Title: Proteome of cultured primary human hepatocytes isolated from liver resection tissue (rows 1–223 of 4913)

Hepatocytes were isolated by collagenase perfusion from non-tumour liver tissue taken from patients undergoing major hepatectomy. They were plated on collagen, cultured overnight in serum-free medium and lysed without stimulation. The study examined signalling by the HGF receptor MET, whose basal phosphorylation was proposed as a marker of hepatocyte dysregulation in fatty liver disease and of liver recovery after surgery.

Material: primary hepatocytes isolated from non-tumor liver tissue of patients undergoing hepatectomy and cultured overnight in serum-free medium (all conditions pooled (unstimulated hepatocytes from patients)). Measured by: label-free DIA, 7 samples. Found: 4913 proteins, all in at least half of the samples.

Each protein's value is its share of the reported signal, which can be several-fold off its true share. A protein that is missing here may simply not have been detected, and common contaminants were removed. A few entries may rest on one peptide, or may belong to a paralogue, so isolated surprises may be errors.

ADH1C [P00326]: 2.3%; ACTB [P60709]: 1.7%; CPS1 [P31327]: 1.6%; GSTA1 [P08263]: 1.5%; ADH1B [P00325]: 1.4%; ADH4 [P08319]: 1.3%; ALDOB [P05062]: 1.2%; FABP1 [P07148]: 1.1%; CES1 [P23141]: 1%; ACAA2 [P42765]: 1%; AGXT [P21549]: 0.99%; EEF1A1 [P68104]: 0.86%; ASS1 [P00966]: 0.8%; GLUD1 [P00367]: 0.77%; PEBP1 [P30086]: 0.74%; BHMT2 [Q9H2M3]: 0.72%; ATP5F1A [P25705]: 0.71%; HMGCS2 [P54868]: 0.71%; ADH1A [P07327]: 0.68%.
ALDH1A1 [P00352]: 0.65%; ALDH2 [P05091]: 0.64%; RDH14 [Q9HBH5]: 0.63%; ARG1 [P05089]: 0.62%; PCK2 [Q16822]: 0.6%; DCXR [Q7Z4W1]: 0.59%; GAPDH [P04406]: 0.53%; ACAT1 [P24752]: 0.51%; P4HB [P07237]: 0.49%; AKR1C1 [Q04828]: 0.49%; H4C1 [P62805]: 0.48%; FBP1 [P09467]: 0.46%; KRT8 [P05787]: 0.43%; ATP5F1B [P06576]: 0.43%; DECR1 [Q16698]: 0.42%; CYB5A [P00167]: 0.41%; PRDX1 [Q06830]: 0.39%; HMGCS1 [Q01581]: 0.39%; HADH [Q16836]: 0.39%.
EPHX1 [P07099]: 0.37%; UGP2 [Q16851]: 0.37%; MDH2 [P40926]: 0.36%; HSP90B1 [P14625]: 0.36%; HSPE1 [P61604]: 0.34%; HSPD1 [P10809]: 0.34%; LDHA [P00338]: 0.33%; CAT [P04040]: 0.32%; MTHFD1 [P11586]: 0.32%; FBP2 [O00757]: 0.32%; CTSD [P07339]: 0.31%; MTG2 [Q9H4K7]: 0.31%; GSTO1 [P78417]: 0.31%; TST [Q16762]: 0.3%; HPD [P32754]: 0.3%; PRDX3 [P30048]: 0.29%; GOT1 [P17174]: 0.29%; ETFB [P38117]: 0.28%; HADHB [P55084]: 0.28%.
RIDA [P52758]: 0.28%; ENO1 [P06733]: 0.28%; PDIA3 [P30101]: 0.28%; MACF1 [H3BPE1]: 0.28%; BHMT [Q93088]: 0.27%; PRDX6 [P30041]: 0.27%; H2AC11/H2AC7/H2AC12/… [P0C0S8]: 0.27%; SOD1 [P00441]: 0.26%; KRT18 [P05783]: 0.25%; SELENBP1 [Q13228]: 0.25%; SOD2 [P04179]: 0.25%; HSPA5 [P11021]: 0.23%; GOT2 [P00505]: 0.23%; PFN1 [P07737]: 0.23%; TUBA1A [Q71U36]: 0.23%; IDH1 [O75874]: 0.23%; KRT19 [P08727]: 0.23%; EPHX3 [Q9H6B9]: 0.22%; ECHS1 [P30084]: 0.22%.
HSP90AA1 [P07900]: 0.22%; ALDH4A1 [P30038]: 0.22%; COX4I1 [P13073]: 0.22%; UGT1A9 [O60656]: 0.21%; ANXA6 [P08133]: 0.21%; CA2 [P00918]: 0.21%; SORD [Q00796]: 0.21%; PHB1 [P35232]: 0.21%; FTCD [O95954]: 0.21%; CALR [P27797]: 0.2%; GSTA2 [P09210]: 0.2%; PGRMC1 [O00264]: 0.2%; HSP90AB1 [P08238]: 0.19%; TPI1 [P60174]: 0.19%; GRHPR [Q9UBQ7]: 0.19%; ALB [P02768]: 0.19%; ALDH6A1 [Q02252]: 0.19%; ABAT [P80404]: 0.19%; MAL2 [Q969L2]: 0.18%.
ACSM2B [Q68CK6]: 0.18%; ACADM [P11310]: 0.18%; UGT2B4 [P06133]: 0.18%; ALDH1L1 [O75891]: 0.18%; OTC [P00480]: 0.18%; UGDH [O60701]: 0.17%; EEF2 [P13639]: 0.17%; MT-CO2 [P00403]: 0.17%; H2BC11/H2BC17/H2BC3/… [P06899]: 0.17%; HSPA8 [P11142]: 0.17%; ASL [P04424]: 0.17%; ECH1 [Q13011]: 0.17%; MAT1A [Q00266]: 0.17%; PGK1 [P00558]: 0.17%; BDH1 [Q02338]: 0.17%; MAOA [P21397]: 0.17%; HSPB1 [P04792]: 0.17%; PPIA [P62937]: 0.17%; TKFC [Q3LXA3]: 0.17%.
MPST [P25325]: 0.16%; TRAPPC3 [O43617]: 0.16%; ACADSB [P45954]: 0.16%; SDHB [P21912]: 0.16%; PPIB [P23284]: 0.16%; SLC25A6 [P12236]: 0.15%; ACAA1 [P09110]: 0.15%; ACY1 [Q03154]: 0.15%; HBB [P68871]: 0.15%; MAOB [P27338]: 0.15%; DPYS [Q14117]: 0.15%; ACSL1 [P33121]: 0.15%; NNMT [P40261]: 0.15%; TUBB4B [P68371]: 0.14%; MDH1 [P40925]: 0.14%; GATM [P50440]: 0.14%; AHCY [P23526]: 0.14%; FMO3 [P31513]: 0.14%; ALDH7A1 [P49419]: 0.14%.
ACTA2/ACTG2 [P62736]: 0.14%; PDIA4 [P13667]: 0.14%; HSD17B4 [P51659]: 0.14%; CMBL [Q96DG6]: 0.14%; AOX1 [Q06278]: 0.14%; PGM1 [P36871]: 0.14%; EHHADH [Q08426]: 0.14%; PHB2 [Q99623]: 0.14%; SLC25A3 [Q00325]: 0.13%; HSPA1A/HSPA1B [P0DMV8]: 0.13%; AKR1C4 [P17516]: 0.13%; CNDP2 [Q96KP4]: 0.13%; CYP2C9 [P11712]: 0.13%; SULT1A1 [P50225]: 0.13%; UGT2B15 [P54855]: 0.13%; ATP5PO [P48047]: 0.13%; FH [P07954]: 0.13%; AK3 [Q9UIJ7]: 0.13%; CANX [P27824]: 0.12%.
GLYAT [Q6IB77]: 0.12%; AKR1C2 [P52895]: 0.12%; CBR1 [P16152]: 0.12%; CRYZ [Q08257]: 0.12%; ETFDH [Q16134]: 0.12%; SHMT2 [P34897]: 0.12%; ETFA [P13804]: 0.12%; TUBB [P07437]: 0.12%; SLC25A13 [Q9UJS0]: 0.12%; LAP3 [P28838]: 0.12%; CFL1 [P23528]: 0.12%; ALDH9A1 [P49189]: 0.12%; FAH [P16930]: 0.11%; ERP29 [P30040]: 0.11%; ECI1 [P42126]: 0.11%; ECHDC2 [Q86YB7]: 0.11%; ANXA5 [P08758]: 0.11%; HSPA9 [P38646]: 0.11%; QDPR [P09417]: 0.11%.
ALDH5A1 [P51649]: 0.11%; IDH2 [P48735]: 0.11%; AIFM1 [O95831]: 0.11%; MIF [P14174]: 0.11%; AKR1A1 [P14550]: 0.11%; ACOT1 [Q86TX2]: 0.11%; SULT2A1 [Q06520]: 0.11%; NNT [Q13423]: 0.11%; HAAO [P46952]: 0.11%; PHGDH [O43175]: 0.11%; UGT2B7 [P16662]: 0.11%; RDX [P35241]: 0.11%; H3C1/H3-3A/H3-4/… [P68431]: 0.11%; DMGDH [Q9UI17]: 0.11%; PDIA6 [Q15084]: 0.11%; ATP5ME [P56385]: 0.1%; CCDC50 [Q8IVM0]: 0.1%; TMT1A [Q9H8H3]: 0.1%; SLC27A5 [Q9Y2P5]: 0.1%.
UQCRC1 [P31930]: 0.1%; TGM2 [P21980]: 0.1%; HSD17B10 [Q99714]: 0.1%; HBA1 [P69905]: 0.1%; SLC25A5 [P05141]: 0.1%; NAMPT [P43490]: 0.1%; IVD [P26440]: 0.1%; GPT [P24298]: 0.1%; NIPSNAP1 [Q9BPW8]: 0.1%; RDH16 [O75452]: 0.099%; MMUT [P22033]: 0.099%; PALM2AKAP2 [B1ALY0]: 0.098%; CYP3A4 [P08684]: 0.098%; DDT [P30046]: 0.097%; PRDX5 [P30044]: 0.097%; CES2 [O00748]: 0.097%; H1-4 [P10412]: 0.096%; GPD1 [P21695]: 0.096%; NFKB1 [P19838]: 0.096%.
HGD [Q93099]: 0.096%; SUCLG2 [Q96I99]: 0.096%; VDAC1 [P21796]: 0.095%; HADHA [P40939]: 0.094%; DDOST [P39656]: 0.093%; ACOT13 [Q9NPJ3]: 0.092%; RPS27A [P62979]: 0.091%; CTH [P32929]: 0.091%; CYP4A11 [Q02928]: 0.091%; PRDX2 [P32119]: 0.091%; SCCPDH [Q8NBX0]: 0.09%; ALDH8A1 [Q9H2A2]: 0.09%; PYGL [P06737]: 0.089%; HIBADH [P31937]: 0.088%.

Hepatocyte metabolic enzymes dominate the top of the list: several alcohol dehydrogenases (ADH1A, ADH1B, ADH1C, ADH4), urea-cycle enzymes (CPS1, ASS1, ARG1), and enzymes of gluconeogenesis and ketogenesis (ALDOB, FBP1, PCK2, HMGCS2). The donors were surgical patients whose underlying liver disease varied, and hepatocytes begin to change their expression once placed in culture.